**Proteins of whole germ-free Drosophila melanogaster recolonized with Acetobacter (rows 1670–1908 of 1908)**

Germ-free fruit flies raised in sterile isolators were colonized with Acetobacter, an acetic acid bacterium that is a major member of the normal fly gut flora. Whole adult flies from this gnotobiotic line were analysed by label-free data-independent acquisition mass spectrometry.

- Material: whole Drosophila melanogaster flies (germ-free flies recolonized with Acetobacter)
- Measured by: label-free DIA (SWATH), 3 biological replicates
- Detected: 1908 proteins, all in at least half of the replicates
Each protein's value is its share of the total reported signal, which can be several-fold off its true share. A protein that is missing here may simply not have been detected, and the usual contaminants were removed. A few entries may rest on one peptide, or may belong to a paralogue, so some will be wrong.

1670. Transcription factor BTF3 (Dmel\CG11835) [Q9VPR2] [7.8 ppm, seen in 2 of 3]
1671. NAD(P)H-hydrate epimerase (Naxe) [Q9W2Y3] [7.8 ppm]
1672. FSA_C domain-containing protein (tweek) [X2JA38] [7.8 ppm]
1673. Glyceraldehyde-3-phosphate dehydrogenase (anon-WO0140519.132) [Q7JY07] [7.8 ppm]
1674. FI09204p (BcDNA:RH70154) [Q9VK39] [7.7 ppm]
1675. RH48101p (Dmel\CG17121) [Q9VCR9] [7.6 ppm, seen in 2 of 3]
1676. SCD domain-containing protein (SA) [Q9VM62] [7.6 ppm]
1677. Phosphoacetylglucosamine mutase (nst) [Q9VTZ4] [7.6 ppm]
1678. Large ribosomal subunit protein eL22 (RpL22-like) [Q9W1T1] [7.6 ppm]
1679. Uncharacterized protein, isoform A (Dmel\CG16826) [Q9VK00] [7.6 ppm]
1680. LD34461p (Tom20) [Q95RF6] [7.5 ppm]
1681. Adenosine deaminase (Adgf-D) [Q9VFS1] [7.5 ppm]
1682. HDC11369 (Dmel\CG33290) [Q7KTW1] [7.5 ppm]
1683. SET domain-containing protein (SmydA-9) [Q9W373] [7.5 ppm]
1684. Ion transport peptide, isoform C (ITP) [Q0E8W5] [7.5 ppm, seen in 2 of 3]
1685. High affinity cAMP-specific and IBMX-insensitive 3',5'-cyclic phosphodiesterase 8 (Pde8) [Q6NNF2] [7.5 ppm]
1686. Coiled-coil domain-containing protein 58 (Ccdc58) [Q9VW41] [7.5 ppm]
1687. Protein phosphatase PP2A 55 kDa regulatory subunit (tws) [P36872] [7.4 ppm]
1688. Drosomycin (Drs) [P41964] [7.4 ppm, seen in 2 of 3]
1689. Uncharacterized protein, isoform C (Dmel\CG15394) [Q9VQE1] [7.4 ppm]
1690. FMN hydroxy acid dehydrogenase domain-containing protein (Dmel\CG18003) [A1Z8D3] [7.2 ppm]
1691. Transcription factor kayak, isoforms A/B/F (kay) [P21525] [7.1 ppm, seen in 2 of 3]
1692. Mitochondrial ribosomal protein S34 (mRpS34) [Q9VV39] [7.1 ppm]
1693. Epithelial membrane protein, isoform B (emp) [Q9W0X0] [7.1 ppm]
1694. C2H2-type domain-containing protein (Dmel\CG15269) [Q7KT79] [7.1 ppm, seen in 2 of 3]
1695. Bromodomain-containing protein homolog (Br140) [Q7JVP4] [7.1 ppm, seen in 2 of 3]
1696. Ethanolamine kinase (eas) [P54352] [7 ppm]
1697. Octopamine receptor beta-3R (Octbeta3R) [Q4LBB6] [7 ppm]
1698. RE48687p (Dmel\CG13284) [Q8IGQ3] [7 ppm]
1699. Uncharacterized protein, isoform D (Dmel\CG31465) [Q8IN16] [6.9 ppm, seen in 2 of 3]
1700. CD109 antigen (Tep2) [Q9NFV7] [6.9 ppm, seen in 2 of 3]
1701. Uncharacterized protein, isoform G (Dmel\CG9813) [A0A0B4KFY8] [6.9 ppm]
1702. Cell division cycle 5, isoform A (Cdc5) [Q9W0R0] [6.9 ppm, seen in 2 of 3]
1703. Ubiquitin carboxyl-terminal hydrolase (Uch-L5) [Q9XZ61] [6.8 ppm, seen in 2 of 3]
1704. Mitochondrial ribosomal protein L38 (mRpL38) [Q9VY48] [6.8 ppm, seen in 2 of 3]
1705. Chitinase-like protein Idgf3 (Idgf3) [Q8MLZ7] [6.6 ppm]
1706. Uncharacterized protein (Dmel\CG13840) [Q9VCT6] [6.5 ppm, seen in 2 of 3]
1707. Uncharacterized protein, isoform B (Dmel\CG12355) [A8JNT1] [6.5 ppm]
1708. Cytosolic Fe-S cluster assembly factor Nubp1 homolog (Nubp1) [Q9VJI9] [6.4 ppm]
1709. Heterogeneous nuclear ribonucleoprotein A1 (Hrb98DE) [P07909] [6.4 ppm, seen in 2 of 3]
1710. LIM domain-containing protein (stck) [Q8INQ9] [6.4 ppm]
1711. Elongation of very long chain fatty acids protein (Elo68alpha) [Q5JZZ4] [6.3 ppm]
1712. C-type lectin domain-containing protein (Dmel\CG4115) [Q9VGA3] [6.3 ppm]
1713. Ig-like domain-containing protein (Dmel\CG5597) [Q9W1H6] [6.2 ppm]
1714. Phosphoenolpyruvate carboxykinase [GTP] (Pepck1) [P20007] [6.1 ppm]
1715. Procollagen-proline 4-dioxygenase (anon-SAGE:Wang-055) [Q9VVQ5] [6.1 ppm, seen in 2 of 3]
1716. ADP-ribosylation factor-like protein 6-interacting protein 1 (Arl6IP1) [Q9VES1] [6.1 ppm]
1717. Osiris 8 (Osi8) [Q9VNM8] [6.1 ppm, seen in 2 of 3]
1718. Adapter molecule Crk (Crk) [Q9XYM0] [6 ppm, seen in 2 of 3]
1719. Maltase A3 (Mal-A3) [P07192] [6 ppm]
1720. LD22662p (SNF4Agamma) [Q9VDD2] [5.9 ppm]
1721. GH04548p (Dmel\CG11060) [Q7K2W2] [5.9 ppm]
1722. Ubiquitin-conjugating enzyme E2-17 kDa (eff) [P25867] [5.8 ppm]
1723. Spermathreecae, isoform F (Dmel\CG7956) [Q0KI33] [5.8 ppm, seen in 2 of 3]
1724. Putative apoptosis-inducing factor 1, mitochondrial (AIF) [Q9VQ79] [5.7 ppm]
1725. Large ribosomal subunit protein eL37A (RpL37-1) [Q9VXX8] [5.7 ppm, seen in 2 of 3]
1726. Iron-sulfur cluster assembly 1 homolog, mitochondrial (MagR) [Q8T3X9] [5.6 ppm, seen in 2 of 3]
1727. Thioredoxin domain-containing protein (Prx6005) [Q9VQI7] [5.6 ppm]
1728. GLTP domain-containing protein (Dmel\CG6299) [Q9VXV1] [5.6 ppm]
1729. Uncharacterized protein (BcDNA:RE21592) [A0A0B4KI23] [5.5 ppm, seen in 2 of 3]
1730. CHK domain-containing protein (CHKov2) [Q9VBS0] [5.5 ppm]
1731. NAC-A/B domain-containing protein (Dmel\CG4415) [Q9VPV7] [5.5 ppm]
1732. MFS domain-containing protein (anon-WO03002137.1) [Q9VWJ0] [5.5 ppm]
1733. NAD-dependent protein deacylase Sirt4 (Sirt4) [Q8IRR5] [5.5 ppm]
1734. Pheromone-binding protein-related protein 6 (Obp83b) [Q23970] [5.5 ppm]
1735. LP04613p (Dmel\CG10877) [Q9VDL4] [5.5 ppm, seen in 2 of 3]
1736. Nedd8-conjugating enzyme UbcE2M (UbcE2M) [Q9VSF3] [5.4 ppm, seen in 2 of 3]
1737. Acyl-CoA synthetase X3 (Acsx3) [Q9VDU1] [5.4 ppm, seen in 2 of 3]
1738. Mushroom-body expressed, isoform K (mub) [M9NEH9] [5.3 ppm]
1739. Uncoordinated 115a, isoform B (Unc-115a) [E1JIH3] [5.3 ppm]
1740. Protein rogdi (rogdi) [Q9VVE2] [5.2 ppm]
1741. RNase III domain-containing protein (mRpL44) [Q9VNC1] [5.1 ppm, seen in 2 of 3]
1742. L-type lectin-like domain-containing protein (Dmel\CG5510) [Q9VCC2] [5.1 ppm, seen in 2 of 3]
1743. PNP_UDP_1 domain-containing protein (Dmel\CG6330) [Q9VBA0] [5 ppm]
1744. Cuticular protein 49Ah (Cpr49Ah) [A1Z8Z7] [4.9 ppm, seen in 2 of 3]
1745. Uncharacterized protein, isoform C (Dmel\CG8927) [Q9VEY0] [4.9 ppm, seen in 2 of 3]
1746. Ribonuclease X25 (RNaseX25) [Q9VSC3] [4.9 ppm, seen in 2 of 3]
1747. PDZ domain-containing protein (CG17041) [B7YZE5] [4.9 ppm]
1748. tRNA (adenine(58)-N(1))-methyltransferase catalytic subunit TRMT61A (Dmel\CG14544) [Q9VBH7] [4.8 ppm, seen in 2 of 3]
1749. IP07785p (Dmel\CG14400) [Q9VII2] [4.8 ppm, seen in 2 of 3]
1750. Annexin B11 (AnxB11) [Q9VXG4] [4.7 ppm, seen in 2 of 3]
1751. Phosphatase Herzog (hzg) [M9PFN0] [4.7 ppm]
1752. RE04130p (Dmel\CG15739) [Q9VYT0] [4.7 ppm, seen in 2 of 3]
1753. DRBM domain-containing protein (cg12493) [Q9VZ88] [4.7 ppm]
1754. 40S ribosomal protein S24 (RpS24) [Q9W229] [4.6 ppm]
1755. Equilibrative nucleoside transporter 2, isoform A (Ent2) [Q9VMB6] [4.6 ppm, seen in 2 of 3]
1756. Ku_PK_bind domain-containing protein (EndoGI) [Q9V3V9] [4.6 ppm, seen in 2 of 3]
1757. GCV_T domain-containing protein (Dmel\CG8043) [Q9VHN4] [4.6 ppm, seen in 2 of 3]
1758. LD36273p (sni) [Q9W3H4] [4.6 ppm]
1759. TPR_REGION domain-containing protein (unc-45) [Q9VHW4] [4.5 ppm]
1760. Caprin homolog (Capr) [Q9I7D3] [4.5 ppm, seen in 2 of 3]
1761. Ubiquinone biosynthesis protein COQ9, mitochondrial (Coq9) [Q8MKN0] [4.5 ppm]
1762. NADH-ubiquinone oxidoreductase chain 5 (mt:ND5) [P18932] [4.5 ppm, seen in 2 of 3]
1763. Probable Ufm1-specific protease 2 (Ufsp2) [Q9VUR0] [4.5 ppm]
1764. Thioredoxin domain-containing protein (Dmel\CG6888) [Q9VUM4] [4.4 ppm]
1765. Protein argonaute-2 (AGO2) [Q9VUQ5] [4.4 ppm]
1766. RIC3 domain-containing protein (RIC-3) [Q9W2N4] [4.4 ppm, seen in 2 of 3]
1767. Probable cytochrome P450 6d4 (Cyp6d4) [Q9VCW1] [4.4 ppm]
1768. Hexokinase type 2 (Hex-t2) [Q9NFT7] [4.4 ppm, seen in 2 of 3]
1769. Lipid droplet defective, isoform E (CG32516) [X2JG15] [4.4 ppm]
1770. C-type lectin domain-containing protein (rgn) [M9PFV8] [4.3 ppm, seen in 2 of 3]
1771. Nuclear pore complex protein Nup154 (Nup154) [Q9V463] [4.3 ppm]
1772. Tryptophan 2,3-dioxygenase (v) [P20351] [4.3 ppm, seen in 2 of 3]
1773. Signal recognition particle subunit SRP72 (Srp72) [Q9VDK7] [4.3 ppm]
1774. Thioredoxin reductase-like selenoprotein T homolog CG3887 (SelT) [Q9VMV6] [4.3 ppm, seen in 2 of 3]
1775. Condensin complex subunit 1 (Cap-D2) [Q9VAJ1] [4.2 ppm]
1776. RNA-binding protein 4F (Rnp4F) [Q9W4D2] [4.2 ppm]
1777. MIP18 family protein galla-1 (galla-1) [Q9V968] [4.2 ppm]
1778. HMA domain-containing protein (Atox1) [M9PD88] [4.1 ppm, seen in 2 of 3]
1779. Protein kinase domain-containing protein (lic) [O62602] [4 ppm, seen in 2 of 3]
1780. CHK domain-containing protein (Dmel\CG5126) [Q9VPY7] [4 ppm]
1781. Probable protein phosphatase CG10417 (CG10417) [Q7K4Q5] [3.9 ppm]
1782. Inositol-1-monophosphatase (cg17026) [Q9VUW1] [3.9 ppm]
1783. Phosphoenolpyruvate carboxykinase (GTP) (Pepck2) [Q7JXB5] [3.9 ppm, seen in 2 of 3]
1784. GH09427p (CG6183) [Q7JWE2] [3.8 ppm, seen in 2 of 3]
1785. Uncharacterized protein, isoform C (Pripl4) [Q9VYM7] [3.8 ppm, seen in 2 of 3]
1786. Peptidase S1 domain-containing protein (aqrs) [Q9VAT7] [3.8 ppm]
1787. Pyridoxal phosphate homeostasis protein (Dmel\CG1983) [Q9VA97] [3.8 ppm]
1788. CHK domain-containing protein (CG33091) [Q9VBU0] [3.8 ppm, seen in 2 of 3]
1789. Uncharacterized protein, isoform A (Dmel\CG5381) [Q9VKZ6] [3.8 ppm, seen in 2 of 3]
1790. Alpha-carbonic anhydrase domain-containing protein (CAH2) [Q9VTU8] [3.8 ppm, seen in 2 of 3]
1791. WAP domain-containing protein (Dmel\CG30197) [Q8MKJ5] [3.8 ppm, seen in 2 of 3]
1792. GEO08380p1 (RPA3) [Q9VYW3] [3.7 ppm, seen in 2 of 3]
1793. Uncharacterized protein, isoform A (CG32950) [Q9VBC1] [3.7 ppm, seen in 2 of 3]
1794. Uncharacterized protein (Dmel\CG44195) [M9PEG1] [3.7 ppm, seen in 2 of 3]
1795. Flavin-containing monooxygenase (Fmo-2) [Q7K3U4] [3.6 ppm]
1796. Uricase (Uro) [P16163] [3.6 ppm]
1797. Dynactin subunit 2 (DCTN2-p50) [Q7K2D2] [3.6 ppm, seen in 2 of 3]
1798. Uncharacterized protein (Dmel\CG13331) [A1Z9E8] [3.6 ppm, seen in 2 of 3]
1799. Salivary glue protein Sgs-8 (Sgs8) [P02842] [3.5 ppm]
1800. Cleavage and polyadenylation specificity factor subunit 5 (Cpsf5) [Q0E8G6] [3.4 ppm]
1801. Small ribosomal subunit protein uS7B (RpS5b) [Q9VFE4] [3.4 ppm]
1802. FI17817p1 (Tango5) [Q9W2S1] [3.4 ppm]
1803. Importin-9 (Ipo9) [Q9VGP4] [3.4 ppm]
1804. Lipid droplet-associated hydrolase (sturkopf) [Q9W0H3] [3.4 ppm]
1805. Probable cytosolic iron-sulfur protein assembly protein Ciao1 (Ciao1) [Q7K1Y4] [3.4 ppm]
1806. Dynein light chain roadblock (robl) [Q7KMS3] [3.3 ppm, seen in 2 of 3]
1807. Glycerate kinase (Glyctk) [Q9VQC4] [3.3 ppm, seen in 2 of 3]
1808. GH06388p (gh18008) [Q7JRN6] [3.3 ppm]
1809. c-SKI_SMAD_bind domain-containing protein (Snoo) [Q00G30] [3.3 ppm, seen in 2 of 3]
1810. Probable 26S proteasome complex subunit sem1 (Sem1) [Q9VM46] [3.3 ppm]
1811. Derlin (Der-2) [Q9VEU2] [3.3 ppm, seen in 2 of 3]
1812. Tr-type G domain-containing protein (mIF2) [Q9VAV2] [3.3 ppm, seen in 2 of 3]
1813. Large ribosomal subunit protein uL24m (mRpL24) [Q9VMY1] [3.3 ppm, seen in 2 of 3]
1814. Large ribosomal subunit protein mL55 (mRpL55) [Q9VE04] [3.2 ppm]
1815. GEO10302p1 (anon-WO0140519.87) [Q9VB29] [3.2 ppm]
1816. Tetraspanin (Tsp42Ef) [Q7K010] [3.2 ppm, seen in 2 of 3]
1817. MFS domain-containing protein (CT10168) [Q9VR44] [3.2 ppm]
1818. Protein bride of sevenless (boss) [P22815] [3.2 ppm]
1819. HTH cro/C1-type domain-containing protein (mbf1) [M9PFR6] [3.2 ppm]
1820. RE47284p (Dmel\CG2680) [Q9W4W5] [3.1 ppm, seen in 2 of 3]
1821. DENN domain-containing protein Crag (Crag) [Q9W3D3] [3 ppm]
1822. 39 kDa FK506-binding nuclear protein (Fkbp39) [P54397] [3 ppm, seen in 2 of 3]
1823. MATH domain-containing protein (Traf-like) [Q8IR14] [3 ppm]
1824. [Pyruvate dehydrogenase (acetyl-transferring)] kinase, mitochondrial (Pdk) [P91622] [2.9 ppm, seen in 2 of 3]
1825. DHHA2 domain-containing protein (pn) [O18399] [2.9 ppm]
1826. Peptidase S1 domain-containing protein (Jon99Fi) [Q9VA66] [2.9 ppm]
1827. Calcium-binding protein E63-1 (Eip63F-1) [P48593] [2.9 ppm]
1828. G protein alpha s subunit (Galphas) [P20354] [2.9 ppm, seen in 2 of 3]
1829. Ethanol sensitive with low memory, isoform A (elm) [Q9VNF9] [2.9 ppm, seen in 2 of 3]
1830. 5'-nucleotidase (veil) [Q7K0L5] [2.8 ppm, seen in 2 of 3]
1831. Signal recognition particle receptor subunit beta (SrpRbeta) [Q9VSN9] [2.8 ppm, seen in 2 of 3]
1832. acidPPc domain-containing protein (Dmel\CG12746) [Q8IGV3] [2.8 ppm]
1833. LD32918p (udt) [Q9VCI4] [2.8 ppm, seen in 2 of 3]
1834. Plus3 domain-containing protein (tplus3a) [Q8IME7] [2.8 ppm, seen in 2 of 3]
1835. MIP14966p (CG14762-RA) [D0Z756] [2.8 ppm]
1836. Malate dehydrogenase (Dmel\CG10749) [Q9VU29] [2.8 ppm]
1837. Fumarate hydratase (Fum3) [Q9VTI5] [2.7 ppm]
1838. Aminopeptidase (Dmel\CG8774) [Q9VFW9] [2.7 ppm, seen in 2 of 3]
1839. Ras-like GTP-binding protein RhoL (RhoL) [Q24192] [2.7 ppm, seen in 2 of 3]
1840. Peptidase S1 domain-containing protein (Dmel\CG16749) [Q9VHF7] [2.6 ppm, seen in 2 of 3]
1841. Seminase (Sems) [Q9VP95] [2.6 ppm]
1842. Peptidase_M14 domain-containing protein (Dmel\CG8539) [Q9VS80] [2.5 ppm, seen in 2 of 3]
1843. Protein odr-4 homolog (CG10616) [Q9VTX8] [2.5 ppm]
1844. PAM2 domain-containing protein (anon-WO0140519.45) [Q9VM05] [2.5 ppm, seen in 2 of 3]
1845. Peptidylglycine alpha-hydroxylating monooxygenase (Phm) [O01404] [2.5 ppm]
1846. Microtubule-associated protein (tau) [Q9VB15] [2.5 ppm, seen in 2 of 3]
1847. CLIP domain-containing serine protease (SP18) [Q9VZH5] [2.4 ppm, seen in 2 of 3]
1848. Reticulocalbin-3 (CG9112) [Q7K1W8] [2.4 ppm]
1849. Scavenger receptor acting in neural tissue and majority of rhodopsin is absent, isoform A (santa-maria) [Q9VM10] [2.3 ppm, seen in 2 of 3]
1850. Translocase of the inner mitochondrial membrane 17b, isoform A (Tim17b) [Q7PLT4] [2.3 ppm]
1851. Epidermal growth factor receptor pathway substrate clone 15, isoform A (Eps-15) [Q9W111] [2.2 ppm]
1852. glutaryl-CoA dehydrogenase (ETF) (152078_at) [Q9VMC6] [2.1 ppm]
1853. Abhydrolase_2 domain-containing protein (Dmel\CG6567) [Q9VGV9] [2.1 ppm]
1854. Complex III subunit 8 (UQCR-Q) [Q9VVH5] [2.1 ppm, seen in 2 of 3]
1855. E3 ubiquitin-protein ligase RNF181 homolog (CG7694) [Q9VE61] [2.1 ppm]
1856. Uncharacterized protein (Dmel\CG4286) [Q9W2K0] [2.1 ppm, seen in 2 of 3]
1857. Protein quiver (Dmel\CG31676) [Q9VII5] [2 ppm, seen in 2 of 3]
1858. Ras-related protein Ral-a (Rala) [P48555] [2 ppm]
1859. Guanylate binding protein 128up (128up) [P32234] [2 ppm, seen in 2 of 3]
1860. Immediate early response 3-interacting protein 1 (Dmel\CG32069) [Q9VTE1] [2 ppm, seen in 2 of 3]
1861. Glycerol kinase (Gk2) [Q9W095] [2 ppm, seen in 2 of 3]
1862. Protein lingerer (lig) [Q86S05] [2 ppm]
1863. Jak pathway signal transduction adaptor molecule (Stam) [Q9XTL2] [1.9 ppm, seen in 2 of 3]
1864. Peptidase_M28 domain-containing protein (Dmel\CG11961) [Q4U2G8] [1.9 ppm]
1865. AB hydrolase-1 domain-containing protein (Dmel\CG11309) [Q9VP51] [1.9 ppm]
1866. Nitric oxide synthase (Nos) [Q27571] [1.8 ppm, seen in 2 of 3]
1867. Xanthine dehydrogenase (ry) [P10351] [1.8 ppm, seen in 2 of 3]
1868. Thioredoxin domain-containing protein (Dmel\CG5554) [A0A0B4LHC9] [1.8 ppm, seen in 2 of 3]
1869. COP9 signalosome complex subunit 1b (CSN1b) [Q9VVU5] [1.7 ppm, seen in 2 of 3]
1870. TIM21-like protein, mitochondrial (Dmel\CG7382) [Q9VMR0] [1.7 ppm, seen in 2 of 3]
1871. Probable hydroxyacid-oxoacid transhydrogenase, mitochondrial (T3dh) [Q9W265] [1.7 ppm]
1872. Sulfhydryl oxidase (Qsox2) [Q9VD61] [1.7 ppm]
1873. Very long chain fatty acid elongase 6 (Baldspot) [Q9VV87] [1.6 ppm]
1874. Small ribosomal subunit protein mS39 (Ptcd3) [A1Z9A8] [1.6 ppm, seen in 2 of 3]
1875. FI22218p1 (CG15569) [Q8IMG8] [1.6 ppm]
1876. Proteasome inhibitor PI31 subunit (PI31) [Q9V637] [1.6 ppm, seen in 2 of 3]
1877. Transient receptor potential protein (trp) [P19334] [1.5 ppm, seen in 2 of 3]
1878. Nitrilase and fragile histidine triad fusion protein NitFhit (NitFhit) [O76464] [1.5 ppm, seen in 2 of 3]
1879. Twinfilin (twf) [Q9VFM9] [1.5 ppm, seen in 2 of 3]
1880. Uninflatable, isoform C (uif) [E1JHA6] [1.5 ppm, seen in 2 of 3]
1881. Phosphomannomutase (Pmm2) [Q9VTZ6] [1.4 ppm, seen in 2 of 3]
1882. GH28348p (jp) [Q7JV09] [1.4 ppm]
1883. N-acyl-L-amino-acid amidohydrolase (Dmel\CG6465) [Q9I7K3] [1.4 ppm, seen in 2 of 3]
1884. RNA-binding protein cabeza (caz) [Q27294] [1.3 ppm, seen in 2 of 3]
1885. GH14572p (Gbp2) [Q7K533] [1.3 ppm, seen in 2 of 3]
1886. CG33306 protein (DS00941.11) [Q7KTA2] [1.2 ppm, seen in 2 of 3]
1887. RRM domain-containing protein (CstF64) [Q9VE52] [1.2 ppm, seen in 2 of 3]
1888. Sec16_C domain-containing protein (Sec16) [X2JEM2] [1.2 ppm, seen in 2 of 3]
1889. LD35289p (Dmel\CG8003) [Q9VTB0] [1.1 ppm, seen in 2 of 3]
1890. Nicotinate phosphoribosyltransferase (Naprt) [Q9VQX4] [1.1 ppm]
1891. CULLIN_2 domain-containing protein (Cul2) [Q9V9R2] [1.1 ppm, seen in 2 of 3]
1892. Seminal fluid protein 38D (Sfp38D) [C4NAP3] [1.1 ppm, seen in 2 of 3]
1893. Probable cytochrome P450 4d20 (Cyp4d20) [Q9W011] [1.1 ppm]
1894. Metaxin-1 homolog (CG9393) [Q9VHB6] [1 ppm]
1895. Hepatocyte growth factor-regulated tyrosine kinase substrate (Hrs) [Q960X8] [1 ppm, seen in 2 of 3]
1896. CBM39 domain-containing protein (GNBP-like) [A0ZWY4] [0.95 ppm]
1897. Mannose-P-dolichol utilization defect 1 protein homolog (CG3792) [Q9VMW8] [0.89 ppm, seen in 2 of 3]
1898. Accessory gland-specific peptide 57Dc (Mst57Dc) [Q9V3J3] [0.89 ppm, seen in 2 of 3]
1899. Dromyosuppressin (Ms) [P61849] [0.87 ppm, seen in 2 of 3]
1900. VWFC domain-containing protein (tnc) [D0UGE6] [0.86 ppm]
1901. Stromal interaction molecule homolog (Stim) [P83094] [0.73 ppm, seen in 2 of 3]
1902. FI01864p (CG33295) [Q9VME1] [0.71 ppm, seen in 2 of 3]
1903. Ig-like domain-containing protein (babos) [Q9W258] [0.7 ppm, seen in 2 of 3]
1904. MIP03207p (CT39356) [Q9VG88] [0.65 ppm]
1905. Uncharacterized protein (BcDNA:AT19802) [Q8INU9] [0.59 ppm, seen in 2 of 3]
1906. Cystatin domain-containing protein (Dmel\CG8066) [Q9VFI3] [0.49 ppm, seen in 2 of 3]
1907. Large ribosomal subunit protein mL41 (mRpL41) [Q7JZM8] [0.44 ppm, seen in 2 of 3]
1908. MOB kinase activator-like 2 (Mob2) [Q8IQG1] [0.2 ppm, seen in 2 of 3]